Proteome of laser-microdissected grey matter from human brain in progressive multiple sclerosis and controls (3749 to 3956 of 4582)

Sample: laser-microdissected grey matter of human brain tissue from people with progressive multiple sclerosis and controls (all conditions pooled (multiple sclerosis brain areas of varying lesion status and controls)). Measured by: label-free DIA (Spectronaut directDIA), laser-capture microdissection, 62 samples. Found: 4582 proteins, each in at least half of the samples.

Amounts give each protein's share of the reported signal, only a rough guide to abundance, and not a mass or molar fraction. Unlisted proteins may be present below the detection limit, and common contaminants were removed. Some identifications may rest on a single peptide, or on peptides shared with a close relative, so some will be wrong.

EXOC6, Exocyst complex component 6 [Q8TAG9]	16 ppm, detected in 61 of 62
COMMD7, COMM domain-containing protein 7 [Q86VX2]	16 ppm
EHBP1, EH domain-binding protein 1 [Q8NDI1]	16 ppm, detected in 56 of 62
CETN2, Centrin-2 [P41208]	16 ppm, detected in 61 of 62
ITCH, E3 ubiquitin-protein ligase Itchy homolog [Q96J02]	16 ppm
DGKG, Diacylglycerol kinase gamma [P49619]	16 ppm, detected in 61 of 62
RAB30, Ras-related protein Rab-30 [Q15771]	16 ppm
EFEMP1, EGF-containing fibulin-like extracellular matrix protein 1 [Q12805]	16 ppm
OSBPL6, Oxysterol-binding protein-related protein 6 [Q9BZF3]	16 ppm
ARL6, ADP-ribosylation factor-like protein 6 [Q9H0F7]	16 ppm
DMD, Dystrophin [P11532]	16 ppm
SYT17, Synaptotagmin-17 [Q9BSW7]	16 ppm, detected in 60 of 62
CBX5, Chromobox protein homolog 5 [P45973]	16 ppm
MCFD2, Multiple coagulation factor deficiency protein 2 [Q8NI22]	16 ppm, detected in 58 of 62
KPNA4, Importin subunit alpha-3 [O00629]	16 ppm
SURF4, Surfeit locus protein 4 [O15260]	16 ppm, detected in 61 of 62
SIRT3, NAD-dependent protein deacetylase sirtuin-3, mitochondrial [Q9NTG7]	16 ppm
ILK, Scaffold protein ILK [Q13418]	16 ppm
UBTF, Nucleolar transcription factor 1 [P17480]	16 ppm
DIS3L2, DIS3-like exonuclease 2 [Q8IYB7]	16 ppm
RBBP7, Histone-binding protein RBBP7 [Q16576]	16 ppm, detected in 60 of 62
SLC6A3, Sodium-dependent dopamine transporter [Q01959]	16 ppm, detected in 53 of 62
PELO, Protein pelota homolog [Q9BRX2]	16 ppm
FN1, Fibronectin [P02751]	16 ppm
MRPL4, Large ribosomal subunit protein uL4m [Q9BYD3]	16 ppm, detected in 60 of 62
ANKRD34A, Ankyrin repeat domain-containing protein 34A [Q69YU3]	16 ppm, detected in 60 of 62
COMMD10, COMM domain-containing protein 10 [Q9Y6G5]	16 ppm
CPQ, Carboxypeptidase Q [Q9Y646]	16 ppm
TRMT10C, tRNA methyltransferase 10 homolog C [Q7L0Y3]	16 ppm
ULK3, Serine/threonine-protein kinase ULK3 [Q6PHR2]	16 ppm
TSC22D2, TSC22 domain family protein 2 [O75157]	16 ppm, detected in 60 of 62
MTMR12, Myotubularin-related protein 12 [Q9C0I1]	16 ppm
CHTOP, Chromatin target of PRMT1 protein [Q9Y3Y2]	16 ppm, detected in 61 of 62
STAT5B, Signal transducer and activator of transcription 5B [P51692]	16 ppm
STX17, Syntaxin-17 [P56962]	16 ppm
RPA3, Replication protein A 14 kDa subunit [P35244]	16 ppm
DOCK3, Dedicator of cytokinesis protein 3 [Q8IZD9]	16 ppm
GALE, UDP-glucose 4-epimerase [Q14376]	16 ppm
SEC23IP, SEC23-interacting protein [Q9Y6Y8]	16 ppm
MRPL48, Large ribosomal subunit protein mL48 [Q96GC5]	16 ppm, detected in 53 of 62
C5, Complement C5 [P01031]	16 ppm, detected in 52 of 62
SARM1, NAD(+) hydrolase SARM1 [Q6SZW1]	16 ppm
HACD2, Very-long-chain (3R)-3-hydroxyacyl-CoA dehydratase 2 [Q6Y1H2]	16 ppm
STAMBPL1, AMSH-like protease [Q96FJ0]	16 ppm
ABCF1, ATP-binding cassette sub-family F member 1 [Q8NE71]	16 ppm
RNF214, RING finger protein 214 [Q8ND24]	16 ppm
CSNK1G2, Casein kinase I isoform gamma-2 [P78368]	16 ppm
DCAF7, DDB1- and CUL4-associated factor 7 [P61962]	16 ppm
SF3A1, Splicing factor 3A subunit 1 [Q15459]	16 ppm
TIMM10B, Mitochondrial import inner membrane translocase subunit Tim10 B [Q9Y5J6]	16 ppm, detected in 61 of 62
ZFYVE19, Abscission/NoCut checkpoint regulator [Q96K21]	16 ppm, detected in 51 of 62
PLXNC1, Plexin-C1 [O60486]	16 ppm
TBC1D23, TBC1 domain family member 23 [Q9NUY8]	16 ppm, detected in 58 of 62
NAPRT, Nicotinate phosphoribosyltransferase [Q6XQN6]	16 ppm
SELENOH, Selenoprotein H [Q8IZQ5]	16 ppm
MAGI3, Membrane-associated guanylate kinase, WW and PDZ domain-containing protein 3 [Q5TCQ9]	16 ppm, detected in 61 of 62
FCGBP, IgGFc-binding protein [Q9Y6R7]	16 ppm, detected in 60 of 62
PDE4D, 3',5'-cyclic-AMP phosphodiesterase 4D [Q08499]	16 ppm
DTYMK, Thymidylate kinase [P23919]	16 ppm, detected in 61 of 62
NIBAN2, Protein Niban 2 [Q96TA1]	16 ppm, detected in 61 of 62
NSDHL, Sterol-4-alpha-carboxylate 3-dehydrogenase, decarboxylating [Q15738]	16 ppm
TBCE, Tubulin-specific chaperone E [Q15813]	15 ppm
TBC1D13, TBC1 domain family member 13 [Q9NVG8]	15 ppm
C9, Complement component C9 [P02748]	15 ppm, detected in 61 of 62
WASHC5, WASH complex subunit 5 [Q12768]	15 ppm
PLA2G6, 85/88 kDa calcium-independent phospholipase A2 [O60733]	15 ppm
PPP6R3, Serine/threonine-protein phosphatase 6 regulatory subunit 3 [Q5H9R7]	15 ppm
AARS2, Alanine--tRNA ligase, mitochondrial [Q5JTZ9]	15 ppm
KLC4, Kinesin light chain 4 [Q9NSK0]	15 ppm, detected in 61 of 62
ZNRD2, Protein ZNRD2 [O60232]	15 ppm, detected in 60 of 62
ERAP1, Endoplasmic reticulum aminopeptidase 1 [Q9NZ08]	15 ppm
LRRC20, Leucine-rich repeat-containing protein 20 [Q8TCA0]	15 ppm, detected in 61 of 62
AGPAT4, 1-acyl-sn-glycerol-3-phosphate acyltransferase delta [Q9NRZ5]	15 ppm
QNG1, Queuosine 5'-phosphate N-glycosylase/hydrolase [Q5T6V5]	15 ppm
SNN, Stannin [O75324]	15 ppm, detected in 60 of 62
FAM120C, Constitutive coactivator of PPAR-gamma-like protein 2 [Q9NX05]	15 ppm, detected in 58 of 62
TMEM94, Transmembrane protein 94 [Q12767]	15 ppm
STAU2, Double-stranded RNA-binding protein Staufen homolog 2 [Q9NUL3]	15 ppm
SEPHS1, Selenide, water dikinase 1 [P49903]	15 ppm
FRMD4A, FERM domain-containing protein 4A [Q9P2Q2]	15 ppm, detected in 60 of 62
MMS19, MMS19 nucleotide excision repair protein homolog [Q96T76]	15 ppm
DGKE, Diacylglycerol kinase epsilon [P52429]	15 ppm, detected in 61 of 62
AMIGO1, Amphoterin-induced protein 1 [Q86WK6]	15 ppm, detected in 61 of 62
ADCY5, Adenylate cyclase type 5 [O95622]	15 ppm
SELENOW, Selenoprotein W [P63302]	15 ppm, detected in 59 of 62
RENBP, N-acylglucosamine 2-epimerase [P51606]	15 ppm, detected in 53 of 62
SRP19, Signal recognition particle 19 kDa protein [P09132]	15 ppm
TRIM25, E3 ubiquitin/ISG15 ligase TRIM25 [Q14258]	15 ppm
USE1, Vesicle transport protein USE1 [Q9NZ43]	15 ppm, detected in 58 of 62
PCDH10, Protocadherin-10 [Q9P2E7]	15 ppm
REXO2, Oligoribonuclease, mitochondrial [Q9Y3B8]	15 ppm
AIF1L, Allograft inflammatory factor 1-like [Q9BQI0]	15 ppm, detected in 61 of 62
PPP1R16B, Protein phosphatase 1 regulatory inhibitor subunit 16B [Q96T49]	15 ppm
GHDC, GH3 domain-containing protein [Q8N2G8]	15 ppm
OSBPL10, Oxysterol-binding protein-related protein 10 [Q9BXB5]	15 ppm
VKORC1L1, vitamin-K-epoxide reductase (warfarin-sensitive) [A0A3B3ISV4]	15 ppm
ITGA6, Integrin alpha-6 [P23229]	15 ppm
ADSL, Adenylosuccinate lyase [P30566]	15 ppm
ZW10, Centromere/kinetochore protein zw10 homolog [O43264]	15 ppm
ATP13A1, Endoplasmic reticulum transmembrane helix translocase [Q9HD20]	15 ppm
TRIR, Telomerase RNA component interacting RNase [Q9BQ61]	15 ppm, detected in 56 of 62
TIMM8B, Mitochondrial import inner membrane translocase subunit Tim8 B [Q9Y5J9]	15 ppm, detected in 61 of 62
SHROOM2, Protein Shroom2 [Q13796]	15 ppm
PRCP, Lysosomal Pro-X carboxypeptidase [P42785]	15 ppm
ABCA2, ATP-binding cassette sub-family A member 2 [Q9BZC7]	15 ppm
VPS39, Vam6/Vps39-like protein [Q96JC1]	15 ppm
SCRIB, Protein scribble homolog [Q14160]	15 ppm
GRM7, Metabotropic glutamate receptor 7 [Q14831]	15 ppm, detected in 58 of 62
ERG28, Ergosterol biosynthetic protein 28 homolog [Q9UKR5]	15 ppm, detected in 59 of 62
ELMOD1, ELMO domain-containing protein 1 [Q8N336]	15 ppm, detected in 59 of 62
HDDC2, 5'-deoxynucleotidase HDDC2 [Q7Z4H3]	15 ppm
FAAH, Fatty-acid amide hydrolase 1 [O00519]	15 ppm
COMMD3, COMM domain-containing protein 3 [Q9UBI1]	15 ppm
GMFG, Glia maturation factor gamma [O60234]	15 ppm, detected in 61 of 62
STK38L, Serine/threonine-protein kinase 38-like [Q9Y2H1]	15 ppm
SLC29A1, Equilibrative nucleoside transporter 1 [Q99808]	15 ppm, detected in 57 of 62
WDFY3, WD repeat and FYVE domain-containing protein 3 [Q8IZQ1]	15 ppm
NPC1, NPC intracellular cholesterol transporter 1 [O15118]	15 ppm
NUP133, Nuclear pore complex protein Nup133 [Q8WUM0]	15 ppm, detected in 58 of 62
JAGN1, Protein jagunal homolog 1 [Q8N5M9]	15 ppm
EIF1B, Eukaryotic translation initiation factor 1b [O60739]	15 ppm, detected in 59 of 62
SPOCK1, Testican-1 [Q08629]	15 ppm, detected in 52 of 62
CD14, Monocyte differentiation antigen CD14 [P08571]	15 ppm, detected in 61 of 62
PPM1L, Protein phosphatase 1L [Q5SGD2]	15 ppm, detected in 59 of 62
ISLR, Immunoglobulin superfamily containing leucine-rich repeat protein [O14498]	15 ppm, detected in 57 of 62
ABCB1, ATP-dependent translocase ABCB1 [P08183]	15 ppm
MCRIP1, Mapk-regulated corepressor-interacting protein 1 [C9JLW8]	15 ppm
ADCY9, Adenylate cyclase type 9 [O60503]	15 ppm
PI4K2A, Phosphatidylinositol 4-kinase type 2-alpha [Q9BTU6]	15 ppm
BECN1, Beclin-1 [Q14457]	15 ppm
RRBP1, Ribosome-binding protein 1 [Q9P2E9]	15 ppm
DCPS, m7GpppX diphosphatase [Q96C86]	15 ppm
ADGRB1, Adhesion G protein-coupled receptor B1 [O14514]	15 ppm
ZC3HAV1, Zinc finger CCCH-type antiviral protein 1 [Q7Z2W4]	15 ppm
RANBP2, E3 SUMO-protein ligase RanBP2 [P49792]	15 ppm
HCFC1, Host cell factor 1 [P51610]	15 ppm
MGRN1, E3 ubiquitin-protein ligase MGRN1 [O60291]	15 ppm, detected in 57 of 62
EEFSEC, Selenocysteine-specific elongation factor [P57772]	14 ppm
USP32, Ubiquitin carboxyl-terminal hydrolase 32 [Q8NFA0]	14 ppm, detected in 61 of 62
PIK3R4, Phosphoinositide 3-kinase regulatory subunit 4 [Q99570]	14 ppm
PREX1, Phosphatidylinositol 3,4,5-trisphosphate-dependent Rac exchanger 1 protein [Q8TCU6]	14 ppm
SEC16A, Protein transport protein Sec16A [O15027]	14 ppm, detected in 58 of 62
MRPL17, Large ribosomal subunit protein bL17m [Q9NRX2]	14 ppm, detected in 59 of 62
BTN2A1, Butyrophilin subfamily 2 member A1 [Q7KYR7]	14 ppm, detected in 53 of 62
POLR2M, DNA-directed RNA polymerase II subunit GRINL1A, isoforms 4/5 [Q6EEV4]	14 ppm, detected in 48 of 62
GIT2, ARF GTPase-activating protein GIT2 [Q14161]	14 ppm
DHRS7B, Dehydrogenase/reductase SDR family member 7B [Q6IAN0]	14 ppm
PSME3, Proteasome activator complex subunit 3 [P61289]	14 ppm, detected in 59 of 62
SCLY, Selenocysteine lyase [Q96I15]	14 ppm, detected in 60 of 62
TYMP, Thymidine phosphorylase [P19971]	14 ppm, detected in 61 of 62
SLC25A14, Brain mitochondrial carrier protein 1 [O95258]	14 ppm
DCUN1D1, DCN1-like protein 1 [Q96GG9]	14 ppm
GOLPH3, Golgi phosphoprotein 3 [Q9H4A6]	14 ppm
SLC16A7, Monocarboxylate transporter 2 [O60669]	14 ppm, detected in 61 of 62
MAP3K5, Mitogen-activated protein kinase kinase kinase 5 [Q99683]	14 ppm
COL3A1, Collagen alpha-1(III) chain [P02461]	14 ppm, detected in 51 of 62
WASH3P/WASH2P, Putative WAS protein family homolog 3 [C4AMC7]	14 ppm
CD38, ADP-ribosyl cyclase/cyclic ADP-ribose hydrolase 1 [P28907]	14 ppm, detected in 60 of 62
TOMM5, Mitochondrial import receptor subunit TOM5 homolog [Q8N4H5]	14 ppm, detected in 61 of 62
CLCN6, H(+)/Cl(-) exchange transporter 6 [P51797]	14 ppm
AKR7A3, Aldo-keto reductase family 7 member A3 [O95154]	14 ppm, detected in 60 of 62
WDR26, WD repeat-containing protein 26 [Q9H7D7]	14 ppm
RUFY2, RUN and FYVE domain-containing protein 2 [Q8WXA3]	14 ppm, detected in 60 of 62
CPLX3, Complexin-3 [Q8WVH0]	14 ppm
LSM1, U6 snRNA-associated Sm-like protein LSm1 [O15116]	14 ppm
MRPL22, Large ribosomal subunit protein uL22m [Q9NWU5]	14 ppm, detected in 60 of 62
NDUFAF7, Protein arginine methyltransferase NDUFAF7, mitochondrial [Q7L592]	14 ppm
B3GAT3, Galactosylgalactosylxylosylprotein 3-beta-glucuronosyltransferase 3 [O94766]	14 ppm
CDS1, Phosphatidate cytidylyltransferase 1 [Q92903]	14 ppm, detected in 58 of 62
UBR1, E3 ubiquitin-protein ligase UBR1 [Q8IWV7]	14 ppm
CPEB3, Cytoplasmic polyadenylation element-binding protein 3 [Q8NE35]	14 ppm
ALS2, Alsin [Q96Q42]	14 ppm
CST6, Cystatin-M [Q15828]	14 ppm, detected in 56 of 62
LAMA5, Laminin subunit alpha-5 [O15230]	14 ppm
IK, Protein Red [Q13123]	14 ppm, detected in 61 of 62
DNAJB14, DnaJ homolog subfamily B member 14 [Q8TBM8]	14 ppm, detected in 58 of 62
EML1, Echinoderm microtubule-associated protein-like 1 [O00423]	14 ppm, detected in 54 of 62
CACHD1, VWFA and cache domain-containing protein 1 [Q5VU97]	14 ppm
VPS35L, VPS35 endosomal protein-sorting factor-like [Q7Z3J2]	14 ppm
ELP1, Elongator complex protein 1 [O95163]	14 ppm, detected in 59 of 62
RNF123, E3 ubiquitin-protein ligase RNF123 [Q5XPI4]	14 ppm
HECTD4, HECT domain E3 ubiquitin protein ligase 4 [J3KPF0]	14 ppm
PIGK, GPI-anchor transamidase [Q92643]	14 ppm
PIP4P1, Type 1 phosphatidylinositol 4,5-bisphosphate 4-phosphatase [Q86T03]	14 ppm, detected in 59 of 62
F13A1, Coagulation factor XIII A chain [P00488]	14 ppm, detected in 58 of 62
CPVL, Probable serine carboxypeptidase CPVL [Q9H3G5]	14 ppm, detected in 56 of 62
PPIH, Peptidyl-prolyl cis-trans isomerase H [O43447]	14 ppm
PLEKHA5, Pleckstrin homology domain-containing family A member 5 [Q9HAU0]	14 ppm
NRDC, Nardilysin [O43847]	14 ppm, detected in 57 of 62
AFG1L, AFG1-like ATPase [Q8WV93]	14 ppm
TOP1, DNA topoisomerase 1 [P11387]	14 ppm
RECQL, ATP-dependent DNA helicase Q1 [P46063]	14 ppm, detected in 61 of 62
PDPR, Pyruvate dehydrogenase phosphatase regulatory subunit, mitochondrial [Q8NCN5]	14 ppm, detected in 60 of 62
CTSH, Pro-cathepsin H [P09668]	14 ppm, detected in 59 of 62
TIMM21, Mitochondrial import inner membrane translocase subunit Tim21 [Q9BVV7]	14 ppm, detected in 61 of 62
ACE, Angiotensin-converting enzyme [P12821]	14 ppm
LDAH, Lipid droplet-associated hydrolase [Q9H6V9]	14 ppm, detected in 56 of 62
ARSB, Arylsulfatase B [P15848]	14 ppm, detected in 61 of 62
MRPL43, Large ribosomal subunit protein mL43 [Q8N983]	14 ppm, detected in 52 of 62
ZFYVE1, Zinc finger FYVE domain-containing protein 1 [Q9HBF4]	14 ppm, detected in 60 of 62
CYBB, NADPH oxidase 2 [P04839]	14 ppm, detected in 61 of 62
GRIN2B, Glutamate receptor ionotropic, NMDA 2B [Q13224]	14 ppm
RGS20, Regulator of G-protein signaling 20 [O76081]	14 ppm, detected in 61 of 62
CTSZ, Cathepsin Z [Q9UBR2]	14 ppm, detected in 61 of 62
SCAF4, SR-related and CTD-associated factor 4 [O95104]	14 ppm
SULT1A1/SULT1A2, Sulfotransferase 1A1 [P50225]	14 ppm
GABRA5, Gamma-aminobutyric acid receptor subunit alpha-5 [P31644]	14 ppm, detected in 59 of 62
NUP35, Nucleoporin NUP35 [Q8NFH5]	14 ppm, detected in 56 of 62